Title: Whole-cell proteome of wild-type human HEK293 cells [1-269 of 3776]

Human embryonic kidney HEK293 cells were grown in high-glucose medium supplemented with pyruvate and uridine, lysed in RIPA buffer and analysed by label-free shotgun proteomics. The added pyruvate and uridine let cells survive even when mitochondrial respiration fails. These unedited cells are the parental reference for a set of CRISPR knockouts of mitochondrial ribosomal proteins.

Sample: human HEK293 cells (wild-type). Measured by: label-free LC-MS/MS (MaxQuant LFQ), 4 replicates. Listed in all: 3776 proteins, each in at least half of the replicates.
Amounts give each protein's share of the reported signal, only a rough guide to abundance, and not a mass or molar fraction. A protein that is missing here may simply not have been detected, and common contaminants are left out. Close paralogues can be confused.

Rank,Symbol,Name,Amount (%)
1,ACTG1,"Actin, cytoplasmic 2",2.8
2,HSPA1B/HSPA1A,Heat shock 70 kDa protein 1B,2.1
3,H2AC20/H2AC18,Histone H2A type 2-C,1.7
4,TUBB4B,Tubulin beta-4B chain,1.4
5,H4C1,Histone H4,1.3
6,ENO1,Alpha-enolase,1.1
7,GAPDH,Glyceraldehyde-3-phosphate dehydrogenase,1.1
8,EEF1A1/EEF1A1P5,Elongation factor 1-alpha 1,1
9,HSPD1,"60 kDa heat shock protein, mitochondrial",1
10,H2BC9/H2BC18,Histone H2B type 1-H,1
11,H3C15,Histone H3.2,1
12,TUBA1B/TUBA4A,Tubulin alpha-1B chain,0.96
13,HSP90AB1,Heat shock protein HSP 90-beta,0.96
14,VIM,Vimentin,0.91
15,H1-4/H1-3,Histone H1.4,0.85
16,HNRNPA1/HNRNPA1L2,Heterogeneous nuclear ribonucleoprotein A1,0.83
17,NPM1,Nucleophosmin,0.75
18,HNRNPU,Heterogeneous nuclear ribonucleoprotein U,0.74
19,EEF2,Elongation factor 2,0.72
20,HNRNPA2B1,Heterogeneous nuclear ribonucleoproteins A2/B1,0.67
21,PKM,Pyruvate kinase PKM,0.66
22,HSPA8,Heat shock cognate 71 kDa protein,0.63
23,PPIA,Peptidyl-prolyl cis-trans isomerase A,0.62
24,LDHB,L-lactate dehydrogenase B chain,0.61
25,FLNA,Filamin-A,0.5
26,PRDX1,Peroxiredoxin-1,0.5
27,TPI1,Triosephosphate isomerase,0.5
28,ALDOA,Fructose-bisphosphate aldolase A,0.48
29,HSP90AA1,Heat shock protein HSP 90-alpha,0.48
30,FASN,Fatty acid synthase,0.47
31,HNRNPM,Heterogeneous nuclear ribonucleoprotein M,0.47
32,HNRNPK,Heterogeneous nuclear ribonucleoprotein K,0.45
33,NCL,Nucleolin,0.42
34,LDHA,L-lactate dehydrogenase A chain,0.42
35,HSP90B1,Endoplasmin,0.4
36,ATP5F1B,"ATP synthase F(1) complex subunit beta, mitochondrial",0.39
37,HNRNPC,Heterogeneous nuclear ribonucleoproteins C1/C2,0.38
38,EIF4A1,Eukaryotic initiation factor 4A-I,0.38
39,PARP1,Poly [ADP-ribose] polymerase 1,0.38
40,CCT2,T-complex protein 1 subunit beta,0.37
41,MDH2,"Malate dehydrogenase, mitochondrial",0.36
42,PGK1,Phosphoglycerate kinase 1,0.34
43,RPL4,Large ribosomal subunit protein uL4,0.33
44,ATP5F1A,"ATP synthase F(1) complex subunit alpha, mitochondrial",0.33
45,CKB,Creatine kinase B-type,0.32
46,HNRNPD,Heterogeneous nuclear ribonucleoprotein D0,0.32
47,YWHAZ,14-3-3 protein zeta/delta,0.32
48,DHX9,ATP-dependent RNA helicase A,0.31
49,EEF1G,Elongation factor 1-gamma,0.31
50,YWHAE,14-3-3 protein epsilon,0.3
51,VCP,Transitional endoplasmic reticulum ATPase,0.3
52,MATR3,Matrin-3,0.3
53,MYH9,Myosin-9,0.29
54,PRKDC,DNA-dependent protein kinase catalytic subunit,0.29
55,TRIM28,Transcription intermediary factor 1-beta,0.29
56,LMNB1,Lamin-B1,0.29
57,RPS4X,"Small ribosomal subunit protein eS4, X isoform",0.29
58,TUBB,Tubulin beta chain,0.28
59,AHNAK,Neuroblast differentiation-associated protein AHNAK,0.28
60,CCT3,T-complex protein 1 subunit gamma,0.27
61,PTBP1,Polypyrimidine tract-binding protein 1,0.27
62,CCT4,T-complex protein 1 subunit delta,0.27
63,HNRNPA3,Heterogeneous nuclear ribonucleoprotein A3,0.27
64,DDX5,Probable ATP-dependent RNA helicase DDX5,0.26
65,RPSA,Small ribosomal subunit protein uS2,0.26
66,STIP1,Stress-induced-phosphoprotein 1,0.26
67,NONO,Non-POU domain-containing octamer-binding protein,0.26
68,RPL7A,Large ribosomal subunit protein eL8,0.25
69,XRCC5,X-ray repair cross-complementing protein 5,0.25
70,SFPQ,"Splicing factor, proline- and glutamine-rich",0.25
71,CCT5,T-complex protein 1 subunit epsilon,0.25
72,UBA1,Ubiquitin-like modifier-activating enzyme 1,0.25
73,CLTC,Clathrin heavy chain 1,0.24
74,H1-2,Histone H1.2,0.24
75,KRT8,"Keratin, type II cytoskeletal 8",0.24
76,HNRNPL,Heterogeneous nuclear ribonucleoprotein L,0.23
77,RPS12,Small ribosomal subunit protein eS12,0.23
78,CCT7,T-complex protein 1 subunit eta,0.23
79,NME2/NME2P1,Nucleoside diphosphate kinase B,0.23
80,RPS3A,Small ribosomal subunit protein eS1,0.22
81,HSPA9,"Stress-70 protein, mitochondrial",0.22
82,RPLP1,Large ribosomal subunit protein P1,0.22
83,HSPA5,Endoplasmic reticulum chaperone BiP,0.22
84,PLS3,Plastin-3,0.22
85,GANAB,Neutral alpha-glucosidase AB,0.22
86,TKT,Transketolase,0.22
87,XRCC6,X-ray repair cross-complementing protein 6,0.22
88,CCT8,T-complex protein 1 subunit theta,0.22
89,RAN,GTP-binding nuclear protein Ran,0.21
90,RPL7,Large ribosomal subunit protein uL30,0.21
91,KPNB1,Importin subunit beta-1,0.21
92,RACK1,Small ribosomal subunit protein RACK1,0.21
93,CSE1L,Exportin-2,0.21
94,HSPE1,"10 kDa heat shock protein, mitochondrial",0.21
95,DPYSL5,Dihydropyrimidinase-related protein 5,0.21
96,TCP1,T-complex protein 1 subunit alpha,0.2
97,DDX39B,Spliceosome RNA helicase DDX39B,0.2
98,RPS3,Small ribosomal subunit protein uS3,0.2
99,PDIA3,Protein disulfide-isomerase A3,0.19
100,PGAM1,Phosphoglycerate mutase 1,0.19
101,TAGLN2,Transgelin-2,0.19
102,ILF3,Interleukin enhancer-binding factor 3,0.19
103,GSTP1,Glutathione S-transferase P,0.19
104,KHSRP,Far upstream element-binding protein 2,0.19
105,H2AZ2/H2AZ1,Histone H2A.V,0.19
106,P4HB,Protein disulfide-isomerase,0.18
107,CFL1,Cofilin-1,0.18
108,PA2G4,Proliferation-associated protein 2G4,0.18
109,EIF5A/EIF5A2/EIF5AL1,Eukaryotic translation initiation factor 5A-1,0.18
110,CCT6A,T-complex protein 1 subunit zeta,0.18
111,RPS8,Small ribosomal subunit protein eS8,0.18
112,DYNC1H1,Cytoplasmic dynein 1 heavy chain 1,0.18
113,RPL3,Large ribosomal subunit protein uL3,0.18
114,PABPC1,Polyadenylate-binding protein 1,0.17
115,RPS13,Small ribosomal subunit protein uS15,0.17
116,RPL8,Large ribosomal subunit protein uL2,0.17
117,RPL5,Large ribosomal subunit protein uL18,0.17
118,PRPF19,Pre-mRNA-processing factor 19,0.17
119,RPL17,Large ribosomal subunit protein uL22,0.17
120,ANXA2/ANXA2P2,Annexin A2,0.17
121,RPS2,Small ribosomal subunit protein uS5,0.17
122,RPS11,Small ribosomal subunit protein uS17,0.17
123,RPS27A/UBB/UBC,Ubiquitin-ribosomal protein eS31 fusion protein,0.16
124,HNRNPH1,Heterogeneous nuclear ribonucleoprotein H,0.16
125,RBMX,"RNA-binding motif protein, X chromosome",0.16
126,CALR,Calreticulin,0.16
127,MACROH2A1,Core histone macro-H2A.1,0.16
128,PAICS,Bifunctional phosphoribosylaminoimidazole carboxylase/phosphoribosylaminoimidazole succinocarboxamide synthetase,0.16
129,PFN1,Profilin-1,0.16
130,DDX21,Nucleolar RNA helicase 2,0.16
131,EEF1D,Elongation factor 1-delta,0.16
132,RPS7,Small ribosomal subunit protein eS7,0.16
133,HSPA4,Heat shock 70 kDa protein 4,0.15
134,RPL12,Large ribosomal subunit protein uL11,0.15
135,DDX3X/DDX3Y,ATP-dependent RNA helicase DDX3X,0.15
136,RPLP2,Large ribosomal subunit protein P2,0.15
137,RPL6,Large ribosomal subunit protein eL6,0.15
138,AHCY,Adenosylhomocysteinase,0.15
139,RPL23,Large ribosomal subunit protein uL14,0.15
140,ACTN4,Alpha-actinin-4,0.14
141,FKBP4,Peptidyl-prolyl cis-trans isomerase FKBP4,0.14
142,RPS9,Small ribosomal subunit protein uS4,0.14
143,SLC25A5,ADP/ATP translocase 2,0.14
144,RPL13,Large ribosomal subunit protein eL13,0.14
145,HNRNPF,Heterogeneous nuclear ribonucleoprotein F,0.14
146,RPS18,Small ribosomal subunit protein uS13,0.14
147,TUBB8,Tubulin beta-8 chain,0.14
148,H2AC6,Histone H2A type 1-C,0.13
149,DSP,Desmoplakin,0.13
150,VCL,Vinculin,0.13
151,RPLP0/RPLP0P6,Large ribosomal subunit protein uL10,0.13
152,PCBP2,Poly(rC)-binding protein 2,0.13
153,RPS6,Small ribosomal subunit protein eS6,0.13
154,PRDX4,Peroxiredoxin-4,0.13
155,CAND1,Cullin-associated NEDD8-dissociated protein 1,0.13
156,MTHFD1,"C-1-tetrahydrofolate synthase, cytoplasmic",0.13
157,PRPF8,Pre-mRNA-processing-splicing factor 8,0.13
158,KRT18,"Keratin, type I cytoskeletal 18",0.13
159,PHB2,Prohibitin-2,0.13
160,PRDX6,Peroxiredoxin-6,0.13
161,LRPPRC,"Leucine-rich PPR motif-containing protein, mitochondrial",0.13
162,RPS14,Small ribosomal subunit protein uS11,0.13
163,HNRNPR,Heterogeneous nuclear ribonucleoprotein R,0.12
164,UCHL1,Ubiquitin carboxyl-terminal hydrolase isozyme L1,0.12
165,SNRNP200,U5 small nuclear ribonucleoprotein 200 kDa helicase,0.12
166,RPL10/RPL10L,Large ribosomal subunit protein uL16,0.12
167,TRAP1,"Heat shock protein 75 kDa, mitochondrial",0.12
168,CANX,Calnexin,0.12
169,PPP2R1A,Serine/threonine-protein phosphatase 2A 65 kDa regulatory subunit A alpha isoform,0.12
170,EIF3A,Eukaryotic translation initiation factor 3 subunit A,0.12
171,NASP,Nuclear autoantigenic sperm protein,0.12
172,CBX3,Chromobox protein homolog 3,0.12
173,PRDX2,Peroxiredoxin-2,0.11
174,PDIA6,Protein disulfide-isomerase A6,0.11
175,ILF2,Interleukin enhancer-binding factor 2,0.11
176,EIF2S3/EIF2S3B,Eukaryotic translation initiation factor 2 subunit 3,0.11
177,HMGB1/HMGB1P1,High mobility group protein B1,0.11
178,VDAC1,Non-selective voltage-gated ion channel VDAC1,0.11
179,SERPINH1,Serpin H1,0.11
180,EPRS1,Bifunctional glutamate/proline--tRNA ligase,0.11
181,RPS16,Small ribosomal subunit protein uS9,0.11
182,RPL18,Large ribosomal subunit protein eL18,0.11
183,DHX15,ATP-dependent RNA helicase DHX15,0.11
184,RPL10A,Large ribosomal subunit protein uL1,0.11
185,RPS5,Small ribosomal subunit protein uS7,0.11
186,H3-3A,Histone H3.3,0.11
187,SYNCRIP,Heterogeneous nuclear ribonucleoprotein Q,0.11
188,ATP1A1,Sodium/potassium-transporting ATPase subunit alpha-1,0.11
189,SUB1,Activated RNA polymerase II transcriptional coactivator p15,0.11
190,RPL15,Large ribosomal subunit protein eL15,0.11
191,RPL9,Large ribosomal subunit protein uL6,0.11
192,RPS17,Small ribosomal subunit protein eS17,0.11
193,HNRNPDL,Heterogeneous nuclear ribonucleoprotein D-like,0.11
194,RPS15A,Small ribosomal subunit protein uS8,0.11
195,TARS1,"Threonine--tRNA ligase 1, cytoplasmic",0.1
196,RPN1,Dolichyl-diphosphooligosaccharide--protein glycosyltransferase subunit 1,0.1
197,RSL1D1,Ribosomal L1 domain-containing protein 1,0.1
198,TPM4,Tropomyosin alpha-4 chain,0.1
199,FSCN1,Fascin,0.1
200,CACYBP,Calcyclin-binding protein,0.1
201,TLN1,Talin-1,0.1
202,ACLY,ATP-citrate synthase,0.1
203,TUFM,"Elongation factor Tu, mitochondrial",0.1
204,PCNA,Proliferating cell nuclear antigen,0.1
205,DDX17,Probable ATP-dependent RNA helicase DDX17,0.1
206,LMNA,Prelamin-A/C,0.1
207,ALYREF,THO complex subunit 4,0.1
208,PCBP1,Poly(rC)-binding protein 1,0.1
209,TPR,Nucleoprotein TPR,0.099
210,RANBP1,Ran-specific GTPase-activating protein,0.099
211,RPL32,Large ribosomal subunit protein eL32,0.099
212,HINT1,Adenosine 5'-monophosphoramidase HINT1,0.097
213,RPL13A,Large ribosomal subunit protein uL13,0.096
214,CS,"Citrate synthase, mitochondrial",0.096
215,KPNA2,Importin subunit alpha-1,0.095
216,ATIC,Bifunctional purine biosynthesis protein ATIC,0.095
217,NAP1L1,Nucleosome assembly protein 1-like 1,0.095
218,CALM3/CALM2/CALM1,Calmodulin-3,0.095
219,H3C1/H3-5/H3-4,Histone H3.1,0.094
220,RPL23A,Large ribosomal subunit protein uL23,0.094
221,SF3B1,Splicing factor 3B subunit 1,0.094
222,MSN,Moesin,0.094
223,PHB1,Prohibitin 1,0.094
224,TXN,Thioredoxin,0.093
225,SOD1,Superoxide dismutase [Cu-Zn],0.093
226,DDB1,DNA damage-binding protein 1,0.092
227,SHMT2,"Serine hydroxymethyltransferase, mitochondrial",0.092
228,GPI,Glucose-6-phosphate isomerase,0.092
229,YWHAB,14-3-3 protein beta/alpha,0.092
230,ERH,Enhancer of rudimentary homolog,0.091
231,RPL11,Large ribosomal subunit protein uL5,0.091
232,SERBP1,SERPINE1 mRNA-binding protein 1,0.091
233,H2BC17,Histone H2B type 1-O,0.09
234,PHGDH,D-3-phosphoglycerate dehydrogenase,0.09
235,RPL27,Large ribosomal subunit protein eL27,0.09
236,EIF4G1,Eukaryotic translation initiation factor 4 gamma 1,0.089
237,SRSF1,Serine/arginine-rich splicing factor 1,0.089
238,IMPDH2,Inosine-5'-monophosphate dehydrogenase 2,0.089
239,SET/SETSIP,Protein SET,0.087
240,GOT2,"Aspartate aminotransferase, mitochondrial",0.087
241,RPL26,Large ribosomal subunit protein uL24,0.086
242,LRRC59,Leucine-rich repeat-containing protein 59,0.086
243,RPL24,Large ribosomal subunit protein eL24,0.086
244,NUMA1,Nuclear mitotic apparatus protein 1,0.084
245,RUVBL1,RuvB-like 1,0.084
246,PPA1,Inorganic pyrophosphatase,0.084
247,SRSF3,Serine/arginine-rich splicing factor 3,0.083
248,FUS,RNA-binding protein FUS,0.083
249,RBBP4,Histone-binding protein RBBP4,0.082
250,TMPO,"Lamina-associated polypeptide 2, isoform alpha",0.081
251,PDIA4,Protein disulfide-isomerase A4,0.081
252,TBCA,Tubulin-specific chaperone A,0.081
253,RPL30,Large ribosomal subunit protein eL30,0.081
254,RPS20,Small ribosomal subunit protein uS10,0.081
255,HNRNPAB,Heterogeneous nuclear ribonucleoprotein A/B,0.081
256,MCM7,DNA replication licensing factor MCM7,0.08
257,HMGB2,High mobility group protein B2,0.08
258,ALDH18A1,Delta-1-pyrroline-5-carboxylate synthase,0.08
259,U2AF2,Splicing factor U2AF 65 kDa subunit,0.079
260,RPL28,Large ribosomal subunit protein eL28,0.079
261,EFTUD2,116 kDa U5 small nuclear ribonucleoprotein component,0.079
262,RCC1,Regulator of chromosome condensation,0.078
263,TOP1,DNA topoisomerase 1,0.078
264,EIF3C/EIF3CL,Eukaryotic translation initiation factor 3 subunit C,0.078
265,PRKCSH,Glucosidase 2 subunit beta,0.078
266,GCN1,Stalled ribosome sensor GCN1,0.078
267,PRDX3,"Thioredoxin-dependent peroxide reductase, mitochondrial",0.078
268,G3BP1,Ras GTPase-activating protein-binding protein 1,0.077
269,VDAC2,Non-selective voltage-gated ion channel VDAC2,0.077

The most abundant proteins are the usual core of a fast-growing cultured line: cytoplasmic actin, tubulins, core and linker histones, glycolytic enzymes such as enolase, GAPDH and pyruvate kinase, and chaperones. Inducible HSP70 (HSPA1A/HSPA1B) ranks unusually high, just behind actin. Mitochondrial ribosomal proteins such as mL66 (MRPS18A) are detected only at low levels.